TLR4 stimulation and the lipidome of TRIF-deficient mouse bone marrow-derived macrophages

Bone marrow-derived macrophages from TRIF-deficient C57BL/6J mice were stimulated with a TLR4 ligand for 48 hours and compared with TRIF-deficient cells that got only a medium change. Without TRIF, TLR4 can signal only through its MyD88-dependent branch, losing the TRIF-driven interferon response. Lipids were quantified by shotgun lipidomics and normalized to cell number.

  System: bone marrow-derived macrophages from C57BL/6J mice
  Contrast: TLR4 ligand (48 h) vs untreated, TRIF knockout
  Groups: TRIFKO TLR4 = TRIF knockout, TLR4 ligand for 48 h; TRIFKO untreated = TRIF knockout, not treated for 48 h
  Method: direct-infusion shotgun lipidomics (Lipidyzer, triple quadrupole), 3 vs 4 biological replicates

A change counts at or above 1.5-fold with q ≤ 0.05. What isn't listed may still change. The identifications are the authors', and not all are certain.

Of 368 compounds compared, 235 were higher and 3 lower in “TRIFKO TLR4” than in “TRIFKO untreated”.

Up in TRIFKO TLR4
  TG 16:0_33:1; 25-fold, 3/3 agree, q=2e-10
  TG 16:0_31:0; 24-fold, 3/3 agree, q=2e-09
  TG 18:1_31:0; 23-fold, 3/3 agree, q=1e-09
  TG 18:1_33:1; 19-fold, 3/3 agree, q=3e-10
  TG 14:0_34:1; 18-fold, 3/3 agree, q=1e-09
  TG 18:1_30:0; 15-fold, 3/3 agree, q=1e-09
  TG 15:0_34:1; 15-fold, 3/3 agree, q=1e-09
  TG 16:0_32:1; 14-fold, 3/3 agree, q=1e-09
  TG 18:0_33:1; 14-fold, 3/3 agree, q=1e-09
  TG 18:1_32:1; 13-fold, 3/3 agree, q=1e-09
  TG 16:0_35:2; 13-fold, 3/3 agree, q=1e-09
  TG 14:0_36:2; 13-fold, 3/3 agree, q=4e-09
  TG 18:1_33:0; 13-fold, 3/3 agree, q=1e-09
  TG 16:0_30:0; 12-fold, 3/3 agree, q=2e-09
  TG 14:0_32:0; 12-fold, 3/3 agree, q=4e-08
  TG 16:0_33:0; 12-fold, 3/3 agree, q=1e-09
  TG 18:0_31:0; 12-fold, 3/3 agree, q=2e-08
  TG 16:1_32:1; 11-fold, 3/3 agree, q=3e-07
  TG 16:0_35:1; 11-fold, 3/3 agree, q=1e-09
  TG 16:0_34:2; 11-fold, 3/3 agree, q=1e-09
  TG 16:1_36:2; 10-fold, 3/3 agree, q=4e-09
  TG 16:1_34:1; 9.7-fold, 3/3 agree, q=2e-09
  TG 18:1_34:2; 9.3-fold, 3/3 agree, q=2e-09
  TG 16:1_32:0; 9-fold, 3/3 agree, q=7e-09
  TG 18:1_35:0; 9-fold, 3/3 agree, q=1e-07
  TG 16:0_37:2; 8.7-fold, 3/3 agree, q=4e-08
  TG 18:0_30:0; 8.5-fold, 3/3 agree, q=1e-08
  TG 20:1_34:1; 8.5-fold, 3/3 agree, q=4e-09
  TG 16:0_36:2; 8.4-fold, 3/3 agree, q=2e-09
  TG 18:1_34:1; 8.4-fold, 3/3 agree, q=1e-09
  TG 14:0_34:0; 8.2-fold, 3/3 agree, q=3e-08
  TG 14:0_36:1; 8.2-fold, 3/3 agree, q=4e-09
  TG 16:0_36:7; 7.8-fold, 3/3 agree, q=8e-08
  TG 18:1_36:2; 7.7-fold, 3/3 agree, q=2e-09
  TG 16:0_34:1; 7.6-fold, 3/3 agree, q=1e-09
  TG 18:0_33:0; 7.6-fold, 3/3 agree, q=7e-09
  TG 18:1_32:0; 7.5-fold, 3/3 agree, q=1e-09
  TG 20:1_32:0; 7.3-fold, 3/3 agree, q=1e-08
  TG 16:0_38:2; 7.2-fold, 3/3 agree, q=1e-08
  TG 16:0_35:0; 7.2-fold, 3/3 agree, q=2e-08
  TG 18:1_35:1; 7.2-fold, 3/3 agree, q=6e-09
  TG 20:1_36:2; 6.8-fold, 3/3 agree, q=2e-08
  TG 16:0_32:0; 6.7-fold, 3/3 agree, q=5e-09
  TG 18:1_38:2; 6.7-fold, 3/3 agree, q=2e-08
  TG 18:0_32:1; 6.1-fold, 3/3 agree, q=5e-09
  TG 16:1_36:1; 6.1-fold, 3/3 agree, q=3e-08
  TG 18:0_34:2; 6.1-fold, 3/3 agree, q=2e-08
  TG 18:1_37:2; 5.9-fold, 3/3 agree, q=2e-07
  PE 16:0/16:1; 5.8-fold, 3/3 agree, q=1e-09
  TG 18:0_35:1; 5.8-fold, 3/3 agree, q=4e-08
  TG 16:0_37:1; 5.8-fold, 3/3 agree, q=8e-08
  TG 16:0_36:3; 5.8-fold, 3/3 agree, q=3e-08
  TG 16:1_34:0; 5.6-fold, 3/3 agree, q=2e-08
  TG 17:0_34:1; 5.5-fold, 3/3 agree, q=8e-09
  TG 17:0_32:0; 5.4-fold, 3/3 agree, q=2e-07
  TG 16:0_38:1; 5.4-fold, 3/3 agree, q=1e-07
  TG 20:1_36:1; 5.4-fold, 3/3 agree, q=6e-08
  TG 18:1_36:1; 5.3-fold, 3/3 agree, q=1e-08
  PC 16:0/14:1; 5.2-fold, 3/3 agree, q=1e-08
  TG 16:0_36:1; 5-fold, 3/3 agree, q=5e-09
  TG 18:2_34:1; 4.8-fold, 3/3 agree, q=2e-07
  TG 16:0_38:5; 4.7-fold, 3/3 agree, q=1e-07
  TG 18:1_34:0; 4.7-fold, 3/3 agree, q=1e-08
  TG 22:6_32:0; 4.6-fold, 3/3 agree, q=8e-06
  TG 18:1_36:3; 4.6-fold, 3/3 agree, q=4e-07
  PE 18:0/16:1; 4.5-fold, 3/3 agree, q=2e-09
  TG 16:0_34:0; 4.5-fold, 3/3 agree, q=5e-09
  TG 17:0_36:2; 4.5-fold, 3/3 agree, q=6e-07
  TG 18:0_34:1; 4.5-fold, 3/3 agree, q=1e-08
  TG 18:2_32:0; 4.4-fold, 3/3 agree, q=2e-05
  TG 22:6_34:1; 4.4-fold, 3/3 agree, q=2e-07
  HexCer 18:1;O2/16:0; 4.4-fold, 3/3 agree, q=1e-09
  TG 20:1_34:0; 4.3-fold, 3/3 agree, q=6e-08
  PE O-16:0/16:1; 4.3-fold, 3/3 agree, q=1e-08
  TG 18:0_36:2; 4.3-fold, 3/3 agree, q=3e-08
  TG 18:0_32:0; 4.2-fold, 3/3 agree, q=7e-09
  PE P-16:0/16:1; 4.2-fold, 3/3 agree, q=2e-09
  TG 18:1_38:5; 4.1-fold, 3/3 agree, q=1e-06
  TG 22:5_34:1; 4.1-fold, 3/3 agree, q=5e-07
  TG 16:0_38:3; 4-fold, 3/3 agree, q=5e-07
  PE 14:0/18:1; 4-fold, 3/3 agree, q=2e-08
  TG 17:0_34:0; 3.9-fold, 3/3 agree, q=4e-06
  TG 18:1_36:4; 3.8-fold, 3/3 agree, q=6e-05
  TG 16:1_36:0; 3.8-fold, 3/3 agree, q=9e-07
  TG 14:1_34:1; 3.8-fold, 3/3 agree, q=5e-05
  TG 20:4_34:1; 3.7-fold, 3/3 agree, q=3e-06
  TG 18:1_38:4; 3.7-fold, 3/3 agree, q=1e-06
  TG 18:0_38:2; 3.7-fold, 3/3 agree, q=4e-07
  TG 16:0_38:4; 3.7-fold, 3/3 agree, q=3e-06
  PE 16:0/18:2; 3.6-fold, 3/3 agree, q=6e-09
  PE P-14:0/18:1; 3.6-fold, 3/3 agree, q=1e-07
  TG 18:1_36:0; 3.5-fold, 3/3 agree, q=9e-08
  PE 18:1/16:1; 3.5-fold, 3/3 agree, q=4e-09
  TG 22:6_36:1; 3.5-fold, 3/3 agree, q=3e-06
  PE 18:1/14:1; 3.5-fold, 3/3 agree, q=3e-08
  TG 22:4_34:1; 3.4-fold, 3/3 agree, q=0.0002
  TG 18:1_38:3; 3.4-fold, 3/3 agree, q=4e-06
  TG 18:2_36:2; 3.4-fold, 3/3 agree, q=8e-05
  TG 17:0_36:1; 3.4-fold, 3/3 agree, q=7e-06
  TG 18:2_36:1; 3.4-fold, 3/3 agree, q=3e-05
  TG 20:2_34:1; 3.4-fold, 3/3 agree, q=7e-07
  PC 14:0/14:0; 3.4-fold, 3/3 agree, q=8e-09
  TG 16:0_36:0; 3.3-fold, 3/3 agree, q=2e-07
  PE P-16:1/18:1; 3.3-fold, 3/3 agree, q=5e-07
  TG 22:6_36:2; 3.3-fold, 3/3 agree, q=5e-05
  PC 18:0/16:1; 3.3-fold, 3/3 agree, q=1e-09
  TG 18:0_36:3; 3.3-fold, 3/3 agree, q=2e-06
  PE O-18:0/16:1; 3.2-fold, 3/3 agree, q=7e-08
  TG 22:5_36:1; 3.2-fold, 3/3 agree, q=6e-06
  TG 20:4_36:2; 3.2-fold, 3/3 agree, q=2e-05
  TG 18:2_34:0; 3.2-fold, 3/3 agree, q=2e-06
  TG 20:2_34:0; 3.1-fold, 2/2 agree, q=0.0004
  TG 20:4_36:1; 3.1-fold, 3/3 agree, q=3e-06
  PE 18:2/16:1; 3.1-fold, 3/3 agree, q=8e-08
  TG 20:3_34:1; 3.1-fold, 3/3 agree, q=9e-06
  PE 16:0/20:4; 3-fold, 3/3 agree, q=1e-07
  PC 17:0/16:1; 3-fold, 3/3 agree, q=5e-07
  TG 18:0_36:0; 2.9-fold, 3/3 agree, q=5e-05
  TG 18:0_36:1; 2.9-fold, 3/3 agree, q=9e-08
  PE P-18:1/16:1; 2.9-fold, 3/3 agree, q=3e-08
  HexCer with a 22:1 acyl chain; 2.9-fold, 3/3 agree, q=2e-06
  PE O-16:0/18:1; 2.9-fold, 3/3 agree, q=1e-07
  PC 14:0/16:1; 2.9-fold, 3/3 agree, q=8e-09
  TG 22:6_34:0; 2.9-fold, 3/3 agree, q=6e-06
  TG 20:4_34:0; 2.8-fold, 3/3 agree, q=5e-06
  TG 18:0_34:0; 2.8-fold, 3/3 agree, q=3e-07
  PE P-18:1/18:2; 2.8-fold, 3/3 agree, q=1e-07
  TG 18:0_38:5; 2.8-fold, 3/3 agree, q=2e-05
  TG 22:5_34:0; 2.8-fold, 3/3 agree, q=7e-06
  HexCer with a 24:1 acyl chain; 2.8-fold, 3/3 agree, q=5e-08
  PE P-16:0/18:1; 2.8-fold, 3/3 agree, q=3e-08
  DG 16:1_18:0; 2.8-fold, 2/2 agree, q=0.0001
  PC 15:0/16:1; 2.8-fold, 3/3 agree, q=5e-07
  PE P-16:0/18:2; 2.8-fold, 3/3 agree, q=4e-09
  PE 16:0/18:1; 2.7-fold, 3/3 agree, q=2e-08
  PE O-16:0/18:0; 2.7-fold, 3/3 agree, q=3e-05
  PC 14:0/18:1; 2.7-fold, 3/3 agree, q=7e-09
  TG 16:0_40:5; 2.6-fold, 3/3 agree, q=0.0003
  PC 16:0/16:1; 2.6-fold, 3/3 agree, q=1e-09
  PE P-16:0/18:0; 2.6-fold, 3/3 agree, q=2e-07
  PE 18:0/16:0; 2.6-fold, 3/3 agree, q=1e-06
  DG 16:0_16:1; 2.6-fold, 3/3 agree, q=1e-07
  HexCer 18:1;O2/18:0; 2.6-fold, 3/3 agree, q=8e-07
  PC 18:1/16:1; 2.6-fold, 3/3 agree, q=4e-09
  PE 18:0/18:2; 2.5-fold, 3/3 agree, q=5e-09
  TG 12:0_34:1; 2.5-fold, 3/3 agree, q=1e-05
  HexCer with a 24:0 acyl chain; 2.5-fold, 3/3 agree, q=5e-08
  PE P-18:1/18:1; 2.4-fold, 3/3 agree, q=1e-07
  LPE 16:1; 2.4-fold, 3/3 agree, q=4e-06
  PE 18:1/18:2; 2.4-fold, 3/3 agree, q=1e-07
  PE P-18:0/16:1; 2.4-fold, 3/3 agree, q=5e-07
  LPC 16:1; 2.4-fold, 3/3 agree, q=1e-05
  PE 16:0/22:4; 2.4-fold, 3/3 agree, q=3e-06
  DG 16:1_18:1; 2.3-fold, 3/3 agree, q=1e-05
  PE 18:0/17:0; 2.3-fold, 3/3 agree, q=3e-06
  PE 18:0/18:3; 2.3-fold, 3/3 agree, q=2e-05
  PE 16:0/22:6; 2.3-fold, 2/2 agree, q=2e-05
  TG 12:0_24:0; 2.3-fold, 3/3 agree, q=4e-05
  Cer 18:0;O2/16:0; 2.3-fold, 2/2 agree, q=0.0001
  DG 16:0_16:0; 2.3-fold, 2/2 agree, q=2e-05
  Cer 18:1;O2/16:0; 2.3-fold, 3/3 agree, q=2e-07
  PE O-16:0/18:2; 2.3-fold, 3/3 agree, q=1e-06
  PE O-18:0/18:2; 2.2-fold, 3/3 agree, q=1e-06
  Cer 18:0;O2/24:0; 2.2-fold, 2/2 agree, q=0.0001
  DG 18:0_18:1; 2.2-fold, 3/3 agree, q=3e-05
  PC 16:0/18:1; 2.2-fold, 3/3 agree, q=1e-08
  TG 22:5_36:2; 2.2-fold, 3/3 agree, q=0.0007
  DG 16:0_18:1; 2.2-fold, 3/3 agree, q=8e-06
  HexCer with a 22:0 acyl chain; 2.2-fold, 3/3 agree, q=4e-07
  PE 16:0/20:1; 2.2-fold, 3/3 agree, q=2e-05
  PE 16:0/16:0; 2.2-fold, 3/3 agree, q=2e-06
  PE P-18:0/18:0; 2.1-fold, 3/3 agree, q=1e-06
  PE 18:1/18:1; 2.1-fold, 3/3 agree, q=6e-07
  TG 20:3_34:0; 2.1-fold, 3/3 agree, q=0.001
  PC 16:0/20:1; 2.1-fold, 3/3 agree, q=6e-06
  PC 14:0/18:2; 2.1-fold, 3/3 agree, q=8e-06
  Cer 18:1;O2/22:1; 2.1-fold, 3/3 agree, q=3e-05
  PE P-18:0/18:2; 2.1-fold, 3/3 agree, q=5e-07
  Cer 18:1;O2/20:0; 2.1-fold, 3/3 agree, q=9e-06
  TG 18:0_38:4; 2.1-fold, 3/3 agree, q=0.0001
  TG 20:3_36:1; 2-fold, 3/3 agree, q=0.001
  HexCer 18:1;O2/20:0; 2-fold, 3/3 agree, q=2e-06
  PE O-18:0/18:1; 2-fold, 3/3 agree, q=1e-06
  PC 18:1/20:1; 2-fold, 3/3 agree, q=3e-06
  PC 17:0/18:1; 2-fold, 3/3 agree, q=3e-06
  PC 20:0/18:1; 2-fold, 3/3 agree, q=8e-06
  PE 16:0/20:3; 2-fold, 3/3 agree, q=9e-06
  PC 14:0/20:1; 2-fold, 3/3 agree, q=5e-05
  TG 14:1_36:2; 2-fold, 2/2 agree, q=0.006
  PE 17:0/20:4; 2-fold, 3/3 agree, q=6e-06
  Cer 18:1;O2/18:0; 2-fold, 3/3 agree, q=2e-05
  PE 18:2/18:2; 2-fold, 3/3 agree, q=0.0003
  PE 15:0/18:1; 2-fold, 3/3 agree, q=6e-05
  PE P-16:0/20:1; 2-fold, 3/3 agree, q=3e-06
  PC 18:0/18:1; 1.9-fold, 3/3 agree, q=7e-08
  LPE 16:0; 1.9-fold, 3/3 agree, q=4e-06
  PE O-16:0/16:0; 1.9-fold, 3/3 agree, q=8e-05
  PE 17:0/18:1; 1.9-fold, 3/3 agree, q=6e-06
  TG 20:4_36:0; 1.9-fold, 3/3 agree, q=0.0005
  PC 16:0/18:2; 1.9-fold, 3/3 agree, q=3e-08
  PE 18:0/18:1; 1.9-fold, 3/3 agree, q=7e-07
  PE 17:0/22:6; 1.9-fold, 2/2 agree, q=0.002
  PE O-16:0/20:1; 1.9-fold, 3/3 agree, q=4e-05
  PC 18:0/20:1; 1.9-fold, 3/3 agree, q=6e-05
  PE P-18:0/18:1; 1.9-fold, 3/3 agree, q=9e-07
  Cer 18:1;O2/24:0; 1.9-fold, 3/3 agree, q=2e-06
  DG 18:1_18:1; 1.9-fold, 3/3 agree, q=4e-05
  PE P-18:1/20:1; 1.9-fold, 3/3 agree, q=1e-05
  PE P-18:1/18:0; 1.8-fold, 3/3 agree, q=6e-06
  SM 18:1;O2/20:0; 1.8-fold, 3/3 agree, q=1e-07
  LPE 18:1; 1.8-fold, 3/3 agree, q=2e-06
  DG 14:0_18:1; 1.8-fold, 3/3 agree, q=0.01
  PC 15:0/18:1; 1.8-fold, 3/3 agree, q=2e-06
  Cer 18:1;O2/22:0; 1.8-fold, 3/3 agree, q=5e-06
  PE O-18:0/18:0; 1.8-fold, 3/3 agree, q=6e-05
  Cer 18:0;O2/24:1; 1.7-fold, 2/2 agree, q=0.002
  PE 16:0/20:2; 1.7-fold, 3/3 agree, q=3e-05
  PE 18:0/22:4; 1.7-fold, 3/3 agree, q=3e-05
  PC 18:0/18:0; 1.7-fold, 3/3 agree, q=2e-05
  PE 18:1/20:1; 1.7-fold, 3/3 agree, q=3e-05
  TG 18:0_38:3; 1.7-fold, 3/3 agree, q=0.007
  PE 18:1/20:4; 1.7-fold, 3/3 agree, q=3e-05
  PC 18:2/16:1; 1.7-fold, 3/3 agree, q=3e-05
  PC 18:1/18:1; 1.6-fold, 3/3 agree, q=1e-06
  PE 18:0/15:0; 1.6-fold, 3/3 agree, q=0.002
  PE 18:0/20:4; 1.6-fold, 3/3 agree, q=0.0001
  SM 18:1;O2/26:0; 1.6-fold, 3/3 agree, q=3e-05
  TG 12:0_36:2; 1.6-fold, 3/3 agree, q=0.003
  PC 16:0/18:0; 1.6-fold, 3/3 agree, q=5e-06
  PE 18:0/18:0; 1.6-fold, 3/3 agree, q=0.0001
  PE 16:0/14:0; 1.5-fold, 3/3 agree, q=0.003
  PC 16:0/20:2; 1.5-fold, 3/3 agree, q=2e-05
  PC 16:0/14:0; 1.5-fold, 3/3 agree, q=2e-06
  PC 18:0/18:2; 1.5-fold, 3/3 agree, q=5e-06
  PC 16:0/20:5; 1.5-fold, 3/3 agree, q=0.01

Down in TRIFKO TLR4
  PC 18:2/20:4; 1.9-fold, 2/2 agree, q=6e-05
  FA 22:6; 1.6-fold, 3/3 agree, q=1e-05
  FA 22:4; 1.5-fold, 3/3 agree, q=5e-05

Triacylglycerols account for nearly all the large increases, reaching about 25-fold. The few decreases include PC 18:2/20:4 and the free polyunsaturated fatty acids 22:6 and 22:4.